Transporter (PP_0241), Pseudomonas putida

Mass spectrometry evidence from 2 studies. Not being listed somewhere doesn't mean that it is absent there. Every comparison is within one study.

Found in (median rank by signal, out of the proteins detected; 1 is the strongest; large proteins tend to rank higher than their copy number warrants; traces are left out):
- cultured cells  no. 1200 of 2800 (2 studies, 530 to 1900)

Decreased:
- Pseudomonas putida KT2440 strain HGL0638 cultured in M9 glucose medium; isoprenol vs no isoprenol: 17x (n=3)
- Pseudomonas putida KT2440 strain HGL0640 cultured in M9 glucose medium; isoprenol vs no isoprenol: quantified only in 0640 no isoprenol (n=3)
- Pseudomonas putida KT2440 cells; 50 uM PQQ vs DMSO, start-phase culture: 2.5x (n=4)